MYO6, Unconventional myosin-VI, Macaca fascicularis

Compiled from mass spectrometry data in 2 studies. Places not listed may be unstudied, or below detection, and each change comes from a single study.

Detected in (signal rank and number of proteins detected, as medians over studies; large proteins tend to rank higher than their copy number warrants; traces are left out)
spinal cord | #1000 of 5200 (1 study)
cerebral cortex | #1100 of 5300 (1 study)
sperm | #960 of 1500 (1 study)